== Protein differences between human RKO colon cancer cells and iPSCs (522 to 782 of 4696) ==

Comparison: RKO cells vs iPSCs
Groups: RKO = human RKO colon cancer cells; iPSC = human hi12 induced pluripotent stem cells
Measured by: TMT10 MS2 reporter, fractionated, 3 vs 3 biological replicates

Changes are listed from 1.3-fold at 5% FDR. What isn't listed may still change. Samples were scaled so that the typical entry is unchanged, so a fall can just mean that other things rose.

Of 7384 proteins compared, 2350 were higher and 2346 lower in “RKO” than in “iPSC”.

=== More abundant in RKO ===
TRIM14 Tripartite motif-containing protein 14 [Q14142]: 3.9×, 3/3 agree
TMEM102 Transmembrane protein 102 [Q8N9M5]: 3.9×, 3/3 agree
CMPK1 UMP-CMP kinase [P30085]: 3.9×, 3/3 agree
NDUFAF2 NADH dehydrogenase [ubiquinone] 1 alpha subcomplex assembly factor 2 [Q8N183]: 3.9×, 3/3 agree
TTC12 Tetratricopeptide repeat protein 12 [Q9H892]: 3.9×, 3/3 agree
RDH10 Retinol dehydrogenase 10 [Q8IZV5]: 3.8×, 3/3 agree
VPS50 Syndetin [Q96JG6]: 3.8×, 3/3 agree
KHK Ketohexokinase [P50053]: 3.8×, 3/3 agree
CIZ1 Cip1-interacting zinc finger protein [Q9ULV3]: 3.8×, 3/3 agree
MBNL1 Muscleblind-like protein 1 [Q9NR56]: 3.8×, 3/3 agree
ARPP19 cAMP-regulated phosphoprotein 19 [P56211]: 3.8×, 3/3 agree
DNAJC5 DnaJ homolog subfamily C member 5 [Q9H3Z4]: 3.8×, 3/3 agree
NDUFA12 NADH dehydrogenase [ubiquinone] 1 alpha subcomplex subunit 12 [Q9UI09]: 3.8×, 3/3 agree
MDM4 Protein Mdm4 [O15151]: 3.7×, 3/3 agree
HSD17B11 Estradiol 17-beta-dehydrogenase 11 [Q8NBQ5]: 3.7×, 3/3 agree
MSI1 RNA-binding protein Musashi homolog 1 [O43347]: 3.7×, 3/3 agree
STX17 Syntaxin-17 [P56962]: 3.7×, 3/3 agree
SLC25A32 Solute carrier family 25 member 32 [Q9H2D1]: 3.7×, 3/3 agree
POLE4 DNA polymerase epsilon subunit 4 [Q9NR33]: 3.7×, 3/3 agree
AGK Acylglycerol kinase, mitochondrial [Q53H12]: 3.7×, 3/3 agree
RNF6 E3 ubiquitin-protein ligase RNF6 [Q9Y252]: 3.7×, 3/3 agree
RAB28 Ras-related protein Rab-28 [P51157]: 3.7×, 3/3 agree
GSTM2 Glutathione S-transferase Mu 2 [P28161]: 3.7×, 3/3 agree
BBX HMG box transcription factor BBX [Q8WY36]: 3.7×, 3/3 agree
LIX1L LIX1-like protein [Q8IVB5]: 3.7×, 3/3 agree
CHMP4C Charged multivesicular body protein 4c [Q96CF2]: 3.7×, 3/3 agree
MELTF Melanotransferrin [P08582]: 3.7×, 3/3 agree
ZBTB38 Zinc finger and BTB domain-containing protein 38 [Q8NAP3]: 3.7×, 3/3 agree
EMB Embigin [Q6PCB8]: 3.6×, 3/3 agree
TOR1AIP2 Torsin-1A-interacting protein 2 [Q8NFQ8]: 3.6×, 3/3 agree
ITPKA Inositol-trisphosphate 3-kinase A [P23677]: 3.6×, 3/3 agree
HABP4 Intracellular hyaluronan-binding protein 4 [Q5JVS0]: 3.6×, 3/3 agree
SRPRB Signal recognition particle receptor subunit beta [Q9Y5M8]: 3.6×, 3/3 agree
PHKA1 Phosphorylase b kinase regulatory subunit alpha, skeletal muscle isoform [P46020]: 3.6×, 3/3 agree
HLA-A HLA class I histocompatibility antigen, A alpha chain [P04439]: 3.6×, 3/3 agree
RHOF Rho-related GTP-binding protein RhoF [Q9HBH0]: 3.6×, 3/3 agree
B2M Beta-2-microglobulin [P61769]: 3.6×, 3/3 agree
CHD9 Chromodomain-helicase-DNA-binding protein 9 [Q3L8U1]: 3.6×, 3/3 agree
RIOX2 Ribosomal oxygenase 2 [Q8IUF8]: 3.6×, 3/3 agree
FAM120A Constitutive coactivator of PPAR-gamma-like protein 1 [Q9NZB2]: 3.6×, 3/3 agree
NR2F2/NR2F1 COUP transcription factor 2 [P24468]: 3.6×, 3/3 agree
PON2 Serum paraoxonase/arylesterase 2 [Q15165]: 3.5×, 3/3 agree
PPP1R16A Protein phosphatase 1 regulatory subunit 16A [Q96I34]: 3.5×, 3/3 agree
SDHAF3 Succinate dehydrogenase assembly factor 3, mitochondrial [Q9NRP4]: 3.5×, 3/3 agree
LENG9 Leukocyte receptor cluster member 9 [Q96B70]: 3.5×, 3/3 agree
OXSM 3-oxoacyl-[acyl-carrier-protein] synthase, mitochondrial [Q9NWU1]: 3.5×, 3/3 agree
MTDH Protein LYRIC [Q86UE4]: 3.5×, 3/3 agree
ERBIN Erbin [Q96RT1]: 3.5×, 3/3 agree
BNIP2 BCL2/adenovirus E1B 19 kDa protein-interacting protein 2 [Q12982]: 3.5×, 3/3 agree
CHMP3 Charged multivesicular body protein 3 [Q9Y3E7]: 3.5×, 3/3 agree
CD44 CD44 antigen [P16070]: 3.5×, 3/3 agree
FRMD4A FERM domain-containing protein 4A [Q9P2Q2]: 3.5×, 3/3 agree
FHIP2A FHF complex subunit HOOK interacting protein 2A [Q5W0V3]: 3.5×, 3/3 agree
CNTNAP1 Contactin-associated protein 1 [P78357]: 3.5×, 3/3 agree
AGAP3 Arf-GAP with GTPase, ANK repeat and PH domain-containing protein 3 [Q96P47]: 3.5×, 3/3 agree
NIP7 60S ribosome subunit biogenesis protein NIP7 homolog [Q9Y221]: 3.5×, 3/3 agree
RELA Transcription factor p65 [Q04206]: 3.4×, 3/3 agree
POLE3 DNA polymerase epsilon subunit 3 [Q9NRF9]: 3.4×, 3/3 agree
TAP2 Antigen peptide transporter 2 [Q03519]: 3.4×, 3/3 agree
ARPC5L Actin-related protein 2/3 complex subunit 5-like protein [Q9BPX5]: 3.4×, 3/3 agree
GALK2 N-acetylgalactosamine kinase [Q01415]: 3.4×, 3/3 agree
NFIA Nuclear factor 1 A-type [Q12857]: 3.4×, 3/3 agree
CAMK1D Calcium/calmodulin-dependent protein kinase type 1D [Q8IU85]: 3.4×, 3/3 agree
GPD1L Glycerol-3-phosphate dehydrogenase 1-like protein [Q8N335]: 3.4×, 3/3 agree
CLTB Clathrin light chain B [P09497]: 3.4×, 3/3 agree
PCDHB8/PCDHB16/PCDHB7/… Protocadherin beta-8 [Q9UN66]: 3.4×, 3/3 agree
MLKL Mixed lineage kinase domain-like protein [Q8NB16]: 3.4×, 3/3 agree
SH2D4A SH2 domain-containing protein 4A [Q9H788]: 3.4×, 3/3 agree
RAI1 Retinoic acid-induced protein 1 [Q7Z5J4]: 3.4×, 3/3 agree
DEF6 Differentially expressed in FDCP 6 homolog [Q9H4E7]: 3.4×, 3/3 agree
INTS14 Integrator complex subunit 14 [Q96SY0]: 3.4×, 3/3 agree
ABCD1 ATP-binding cassette sub-family D member 1 [P33897]: 3.4×, 3/3 agree
ELOVL1 Very long chain fatty acid elongase 1 [Q9BW60]: 3.4×, 3/3 agree
RANBP6 Ran-binding protein 6 [O60518]: 3.4×, 3/3 agree
RAB29 Ras-related protein Rab-7L1 [O14966]: 3.4×, 3/3 agree
GSTT1 Glutathione S-transferase theta-1 [P30711]: 3.4×, 3/3 agree
CD151 CD151 antigen [P48509]: 3.4×, 3/3 agree
GSTM3 Glutathione S-transferase Mu 3 [P21266]: 3.3×, 3/3 agree
SQOR Sulfide:quinone oxidoreductase, mitochondrial [Q9Y6N5]: 3.3×, 3/3 agree
CA2 Carbonic anhydrase 2 [P00918]: 3.3×, 3/3 agree
DNAJA4 DnaJ homolog subfamily A member 4 [Q8WW22]: 3.3×, 3/3 agree
PHLDA2 Pleckstrin homology-like domain family A member 2 [Q53GA4]: 3.3×, 3/3 agree
PRNP Major prion protein [P04156]: 3.3×, 3/3 agree
TTC33 Tetratricopeptide repeat protein 33 [Q6PID6]: 3.3×, 3/3 agree
COMMD2 COMM domain-containing protein 2 [Q86X83]: 3.3×, 3/3 agree
MMGT1 ER membrane protein complex subunit 5 [Q8N4V1]: 3.3×, 3/3 agree
SAMD9 Sterile alpha motif domain-containing protein 9 [Q5K651]: 3.3×, 3/3 agree
TAP1 Antigen peptide transporter 1 [Q03518]: 3.3×, 3/3 agree
SURF4 Surfeit locus protein 4 [O15260]: 3.3×, 3/3 agree
PTPN1 Tyrosine-protein phosphatase non-receptor type 1 [P18031]: 3.3×, 3/3 agree
STK17A Serine/threonine-protein kinase 17A [Q9UEE5]: 3.3×, 3/3 agree
FAM83F Protein FAM83F [Q8NEG4]: 3.3×, 3/3 agree
BCS1L Mitochondrial chaperone BCS1 [Q9Y276]: 3.3×, 3/3 agree
CCNT1 Cyclin-T1 [O60563]: 3.2×, 3/3 agree
VMP1 Vacuole membrane protein 1 [Q96GC9]: 3.2×, 3/3 agree
STRIP2 Striatin-interacting protein 2 [Q9ULQ0]: 3.2×, 3/3 agree
TMEM109 Voltage-gated monoatomic cation channel TMEM109 [Q9BVC6]: 3.2×, 3/3 agree
UTP23 rRNA-processing protein UTP23 homolog [Q9BRU9]: 3.2×, 3/3 agree
NIPSNAP3A/NIPSNAP3B Protein NipSnap homolog 3A [Q9UFN0]: 3.2×, 3/3 agree
BCL10 B-cell lymphoma/leukemia 10 [O95999]: 3.2×, 3/3 agree
MALSU1 Mitochondrial assembly of ribosomal large subunit protein 1 [Q96EH3]: 3.2×, 3/3 agree
FOXK1 Forkhead box protein K1 [P85037]: 3.2×, 3/3 agree
ABCB10 ATP-binding cassette sub-family B member 10, mitochondrial [Q9NRK6]: 3.2×, 3/3 agree
CAPNS1 Calpain small subunit 1 [P04632]: 3.2×, 3/3 agree
CMC2 COX assembly mitochondrial protein 2 homolog [Q9NRP2]: 3.2×, 3/3 agree
MYDGF Myeloid-derived growth factor [Q969H8]: 3.2×, 3/3 agree
NUDT15 Nucleotide triphosphate diphosphatase NUDT15 [Q9NV35]: 3.2×, 3/3 agree
IPO8 Importin-8 [O15397]: 3.2×, 3/3 agree
MTAP S-methyl-5'-thioadenosine phosphorylase [Q13126]: 3.2×, 3/3 agree
GLS Glutaminase kidney isoform, mitochondrial [O94925]: 3.2×, 3/3 agree
EXOSC5 Exosome complex component RRP46 [Q9NQT4]: 3.2×, 3/3 agree
XYLB Xylulose kinase [O75191]: 3.2×, 3/3 agree
RAP1B/RAP1BL Ras-related protein Rap-1b [P61224]: 3.2×, 3/3 agree
PHF20L1 PHD finger protein 20-like protein 1 [A8MW92]: 3.2×, 3/3 agree
ADAM15 Disintegrin and metalloproteinase domain-containing protein 15 [Q13444]: 3.2×, 3/3 agree
CTDSP1/CTDSPL Carboxy-terminal domain RNA polymerase II polypeptide A small phosphatase 1 [Q9GZU7]: 3.2×, 3/3 agree
MAPKBP1 Mitogen-activated protein kinase-binding protein 1 [O60336]: 3.1×, 3/3 agree
PHC2 Polyhomeotic-like protein 2 [Q8IXK0]: 3.1×, 3/3 agree
ANAPC10 Anaphase-promoting complex subunit 10 [Q9UM13]: 3.1×, 3/3 agree
SF3B5 Splicing factor 3B subunit 5 [Q9BWJ5]: 3.1×, 3/3 agree
BCL7A B-cell CLL/lymphoma 7 protein family member A [Q4VC05]: 3.1×, 3/3 agree
CPOX Oxygen-dependent coproporphyrinogen-III oxidase, mitochondrial [P36551]: 3.1×, 3/3 agree
RLIG1 RNA ligase 1 [Q8N999]: 3.1×, 3/3 agree
ATP5PF ATP synthase peripheral stalk subunit F6, mitochondrial [P18859]: 3.1×, 3/3 agree
UBR7 Putative E3 ubiquitin-protein ligase UBR7 [Q8N806]: 3.1×, 3/3 agree
OXA1L Mitochondrial inner membrane protein OXA1L [Q15070]: 3.1×, 3/3 agree
ICAM1 Intercellular adhesion molecule 1 [P05362]: 3.1×, 3/3 agree
ABCC4 ATP-binding cassette sub-family C member 4 [O15439]: 3.1×, 3/3 agree
POLK DNA polymerase kappa [Q9UBT6]: 3.1×, 3/3 agree
RRAGC Ras-related GTP-binding protein C [Q9HB90]: 3.1×, 3/3 agree

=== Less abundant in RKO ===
ISYNA1 Inositol-3-phosphate synthase 1 [Q9NPH2]: 8.2×, 3/3 agree
PANK1 Pantothenate kinase 1 [Q8TE04]: 8.2×, 3/3 agree
GPRASP2 G-protein coupled receptor-associated sorting protein 2 [Q96D09]: 8.1×, 3/3 agree
PDE3B cGMP-inhibited 3',5'-cyclic phosphodiesterase 3B [Q13370]: 8.1×, 3/3 agree
COL18A1 Collagen alpha-1(XVIII) chain [P39060]: 8.1×, 3/3 agree
TNS1 Tensin-1 [Q9HBL0]: 8.1×, 3/3 agree
GLCCI1 Glucocorticoid-induced transcript 1 protein [Q86VQ1]: 8×, 3/3 agree
STOM Stomatin [P27105]: 8×, 3/3 agree
SHANK2 SH3 and multiple ankyrin repeat domains protein 2 [Q9UPX8]: 7.9×, 3/3 agree
SMARCA1 SWI/SNF-related matrix-associated actin-dependent regulator of chromatin subfamily A member 1 [P28370]: 7.9×, 3/3 agree
SOX11 Transcription factor SOX-11 [P35716]: 7.9×, 3/3 agree
CNMD Leukocyte cell-derived chemotaxin 1 [O75829]: 7.8×, 3/3 agree
LCK Tyrosine-protein kinase Lck [P06239]: 7.8×, 3/3 agree
TMTC3 Protein O-mannosyl-transferase TMTC3 [Q6ZXV5]: 7.7×, 3/3 agree
CHST4 Carbohydrate sulfotransferase 4 [Q8NCG5]: 7.7×, 3/3 agree
PCDH1 Protocadherin-1 [Q08174]: 7.7×, 3/3 agree
FHDC1 FH2 domain-containing protein 1 [Q9C0D6]: 7.6×, 3/3 agree
OLFM2 Noelin-2 [O95897]: 7.6×, 3/3 agree
TUSC3 Dolichyl-diphosphooligosaccharide--protein glycosyltransferase subunit TUSC3 [Q13454]: 7.6×, 3/3 agree
EML1 Echinoderm microtubule-associated protein-like 1 [O00423]: 7.6×, 3/3 agree
SORBS1 Sorbin and SH3 domain-containing protein 1 [Q9BX66]: 7.6×, 3/3 agree
CYB5R2 NADH-cytochrome b5 reductase 2 [Q6BCY4]: 7.6×, 3/3 agree
PRODH Proline dehydrogenase 1, mitochondrial [O43272]: 7.5×, 3/3 agree
CEMIP2 Cell surface hyaluronidase CEMIP2 [Q9UHN6]: 7.5×, 3/3 agree
CSRP2 Cysteine and glycine-rich protein 2 [Q16527]: 7.5×, 3/3 agree
CDPF1 Cysteine-rich DPF motif domain-containing protein 1 [Q6NVV7]: 7.4×, 3/3 agree
IGSF1 Immunoglobulin superfamily member 1 [Q8N6C5]: 7.3×, 3/3 agree
TINAGL1 Tubulointerstitial nephritis antigen-like [Q9GZM7]: 7.3×, 3/3 agree
SSBP3 Single-stranded DNA-binding protein 3 [Q9BWW4]: 7.3×, 3/3 agree
GYPC Glycophorin-C [P04921]: 7.2×, 3/3 agree
UGP2 UTP--glucose-1-phosphate uridylyltransferase [Q16851]: 7.2×, 3/3 agree
PCYOX1L Prenylcysteine oxidase 1-like [Q8NBM8]: 7.2×, 3/3 agree
ZNF281 Zinc finger protein 281 [Q9Y2X9]: 7.1×, 3/3 agree
ZNF649 Zinc finger protein 649 [Q9BS31]: 7×, 3/3 agree
MRC2 C-type mannose receptor 2 [Q9UBG0]: 7×, 3/3 agree
RERE Arginine-glutamic acid dipeptide repeats protein [Q9P2R6]: 7×, 3/3 agree
ANXA3 Annexin A3 [P12429]: 7×, 3/3 agree
SEC63 Translocation protein SEC63 homolog [Q9UGP8]: 7×, 3/3 agree
ROR2 Tyrosine-protein kinase transmembrane receptor ROR2 [Q01974]: 6.9×, 3/3 agree
SFRP2 Secreted frizzled-related protein 2 [Q96HF1]: 6.9×, 3/3 agree
MIPOL1 Mirror-image polydactyly gene 1 protein [Q8TD10]: 6.9×, 3/3 agree
PMS2 Mismatch repair endonuclease PMS2 [P54278]: 6.8×, 3/3 agree
FGD4 FYVE, RhoGEF and PH domain-containing protein 4 [Q96M96]: 6.8×, 3/3 agree
MID1 E3 ubiquitin-protein ligase Midline-1 [O15344]: 6.8×, 3/3 agree
ARHGEF17 Rho guanine nucleotide exchange factor 17 [Q96PE2]: 6.8×, 3/3 agree
GGT7 Glutathione hydrolase 7 [Q9UJ14]: 6.8×, 3/3 agree
MLPH Melanophilin [Q9BV36]: 6.8×, 3/3 agree
SALL3 Sal-like protein 3 [Q9BXA9]: 6.8×, 3/3 agree
CCDC8 Coiled-coil domain-containing protein 8 [Q9H0W5]: 6.8×, 3/3 agree
TUBB4A Tubulin beta-4A chain [P04350]: 6.8×, 3/3 agree
CKB Creatine kinase B-type [P12277]: 6.7×, 3/3 agree
PTPN12 Tyrosine-protein phosphatase non-receptor type 12 [Q05209]: 6.7×, 3/3 agree
F11R Junctional adhesion molecule A [Q9Y624]: 6.7×, 3/3 agree
PDE5A cGMP-specific 3',5'-cyclic phosphodiesterase [O76074]: 6.6×, 3/3 agree
ZNF217 Zinc finger protein 217 [O75362]: 6.6×, 3/3 agree
SNURF SNRPN upstream reading frame protein [Q9Y675]: 6.5×, 3/3 agree
ZNF195 Zinc finger protein 195 [O14628]: 6.5×, 3/3 agree
NADK NAD kinase [O95544]: 6.5×, 3/3 agree
LMAN1 Protein ERGIC-53 [P49257]: 6.5×, 3/3 agree
GULP1 PTB domain-containing engulfment adapter protein 1 [Q9UBP9]: 6.5×, 3/3 agree
PDZD4 PDZ domain-containing protein 4 [Q76G19]: 6.5×, 3/3 agree
IDH1 Isocitrate dehydrogenase [NADP] cytoplasmic [O75874]: 6.4×, 3/3 agree
INA Alpha-internexin [Q16352]: 6.4×, 3/3 agree
GPC3 Glypican-3 [P51654]: 6.4×, 3/3 agree
BCAM Basal cell adhesion molecule [P50895]: 6.4×, 3/3 agree
LAMA5 Laminin subunit alpha-5 [O15230]: 6.4×, 3/3 agree
LAMC1 Laminin subunit gamma-1 [P11047]: 6.3×, 3/3 agree
UBQLN2 Ubiquilin-2 [Q9UHD9]: 6.3×, 3/3 agree
RAB32 Ras-related protein Rab-32 [Q13637]: 6.3×, 3/3 agree
AGRN Agrin [O00468]: 6.3×, 3/3 agree
SOX4 Transcription factor SOX-4 [Q06945]: 6.3×, 3/3 agree
TMSB4X Thymosin beta-4 [P62328]: 6.3×, 3/3 agree
HNMT Histamine N-methyltransferase [P50135]: 6.2×, 3/3 agree
CD74 HLA class II histocompatibility antigen gamma chain [P04233]: 6.2×, 3/3 agree
ARMCX4 Armadillo repeat-containing X-linked protein 4 [Q5H9R4]: 6.2×, 3/3 agree
TYRO3 Tyrosine-protein kinase receptor TYRO3 [Q06418]: 6.2×, 3/3 agree
LRP1 Prolow-density lipoprotein receptor-related protein 1 [Q07954]: 6.2×, 3/3 agree
DZIP3 E3 ubiquitin-protein ligase DZIP3 [Q86Y13]: 6.2×, 3/3 agree
PMS1 PMS1 protein homolog 1 [P54277]: 6.1×, 3/3 agree
IQGAP2 Ras GTPase-activating-like protein IQGAP2 [Q13576]: 6.1×, 3/3 agree
IQSEC2 IQ motif and SEC7 domain-containing protein 2 [Q5JU85]: 6.1×, 3/3 agree
SULT1A4/SULT1A3/SULT1A1 Sulfotransferase 1A4 [P0DMN0]: 6.1×, 3/3 agree
PDLIM4 PDZ and LIM domain protein 4 [P50479]: 6.1×, 3/3 agree
TUBB2A Tubulin beta-2A chain [Q13885]: 6.1×, 3/3 agree
CRYBG1 Beta/gamma crystallin domain-containing protein 1 [Q9Y4K1]: 6×, 3/3 agree
FGD6 FYVE, RhoGEF and PH domain-containing protein 6 [Q6ZV73]: 6×, 3/3 agree
CARHSP1 Calcium-regulated heat-stable protein 1 [Q9Y2V2]: 6×, 3/3 agree
ZNF589 Zinc finger protein 589 [Q86UQ0]: 6×, 3/3 agree
TBC1D17 TBC1 domain family member 17 [Q9HA65]: 6×, 3/3 agree
CORO2A Coronin-2A [Q92828]: 6×, 3/3 agree
AP1M2 AP-1 complex subunit mu-2 [Q9Y6Q5]: 5.9×, 3/3 agree
ENPP1 Ectonucleotide pyrophosphatase/phosphodiesterase family member 1 [P22413]: 5.9×, 3/3 agree
SMPDL3B Acid sphingomyelinase-like phosphodiesterase 3b [Q92485]: 5.9×, 3/3 agree
ICA1 Islet cell autoantigen 1 [Q05084]: 5.9×, 3/3 agree
KDM5B Lysine-specific demethylase 5B [Q9UGL1]: 5.9×, 3/3 agree
ANKRD40 Ankyrin repeat domain-containing protein 40 [Q6AI12]: 5.8×, 3/3 agree
SORL1 Sortilin-related receptor [Q92673]: 5.8×, 3/3 agree
CTNNB1 Catenin beta-1 [P35222]: 5.8×, 3/3 agree
ID1 DNA-binding protein inhibitor ID-1 [P41134]: 5.8×, 3/3 agree
HDAC2 Histone deacetylase 2 [Q92769]: 5.8×, 3/3 agree
FBLN1 Fibulin-1 [P23142]: 5.8×, 3/3 agree
VCL Vinculin [P18206]: 5.8×, 3/3 agree
AASS Alpha-aminoadipic semialdehyde synthase, mitochondrial [Q9UDR5]: 5.8×, 3/3 agree
MMP15 Matrix metalloproteinase-15 [P51511]: 5.8×, 3/3 agree
ELOA Elongin-A [Q14241]: 5.7×, 3/3 agree
GPX4 Phospholipid hydroperoxide glutathione peroxidase GPX4 [P36969]: 5.7×, 3/3 agree
GALT Galactose-1-phosphate uridylyltransferase [P07902]: 5.7×, 3/3 agree
DSC2 Desmocollin-2 [Q02487]: 5.7×, 3/3 agree
MEX3B RNA-binding protein MEX3B [Q6ZN04]: 5.7×, 3/3 agree
KDM6A Lysine-specific demethylase 6A [O15550]: 5.6×, 3/3 agree
TTK Dual specificity protein kinase TTK [P33981]: 5.6×, 3/3 agree
MTHFR Methylenetetrahydrofolate reductase (NADPH) [P42898]: 5.6×, 3/3 agree
GAB1 GRB2-associated-binding protein 1 [Q13480]: 5.6×, 3/3 agree
FNBP1 Formin-binding protein 1 [Q96RU3]: 5.6×, 3/3 agree
OSBPL10 Oxysterol-binding protein-related protein 10 [Q9BXB5]: 5.5×, 3/3 agree
ITGA6 Integrin alpha-6 [P23229]: 5.5×, 3/3 agree
EP300 Histone acetyltransferase p300 [Q09472]: 5.5×, 3/3 agree
PLXNB1 Plexin-B1 [O43157]: 5.5×, 3/3 agree
ITGA1 Integrin alpha-1 [P56199]: 5.5×, 3/3 agree
RABGAP1L Rab GTPase-activating protein 1-like, isoform 10 [B7ZAP0]: 5.4×, 3/3 agree
HEPH Hephaestin [Q9BQS7]: 5.4×, 3/3 agree
ARHGEF26 Rho guanine nucleotide exchange factor 26 [Q96DR7]: 5.4×, 3/3 agree
PRPF40B Pre-mRNA-processing factor 40 homolog B [Q6NWY9]: 5.4×, 3/3 agree
FRAS1 Extracellular matrix organizing protein FRAS1 [Q86XX4]: 5.4×, 3/3 agree
MEX3C RNA-binding E3 ubiquitin-protein ligase MEX3C [Q5U5Q3]: 5.4×, 3/3 agree
FAM107B Protein FAM107B [Q9H098]: 5.3×, 3/3 agree
LARGE2 Xylosyl- and glucuronyltransferase LARGE2 [Q8N3Y3]: 5.3×, 3/3 agree
TRMT10A tRNA methyltransferase 10 homolog A [Q8TBZ6]: 5.3×, 3/3 agree
PLCXD1 PI-PLC X domain-containing protein 1 [Q9NUJ7]: 5.3×, 3/3 agree
MSN Moesin [P26038]: 5.3×, 3/3 agree
DNAJC15 DnaJ homolog subfamily C member 15 [Q9Y5T4]: 5.3×, 3/3 agree